ZEAMMB73_Zm00001d041657 OSJNBa0024J22.14-like protein, Zea mays [A0A1D6MXJ9]

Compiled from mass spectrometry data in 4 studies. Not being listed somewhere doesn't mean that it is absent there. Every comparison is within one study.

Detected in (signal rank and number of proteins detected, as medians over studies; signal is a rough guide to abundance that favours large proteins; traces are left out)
- leaf: #170 of 1500 (1 study)
- root (Zea mays with Herbaspirillum seropedicae): #150 of 1000 (1 study)
- callus: #960 of 1400 (1 study)
- root: #2100 of 5200 (1 study)

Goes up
- leaves of popcorn maize seedlings of the osmotic-tolerant inbred line 1824-2; PEG osmotic stress vs control in tolerant line: 2.7× (n=3)
- leaves of popcorn maize seedlings of the osmotic-sensitive inbred line 1877-3; PEG osmotic stress vs control in sensitive line: 2.3× (n=3)
- roots of greenhouse-grown maize plants inoculated with Andropogon virginicus soil rhizobiota; drought (40% field capacity) vs ambient moisture (80% field capacity), both with autoclaved inoculum: 2.8× (n=3)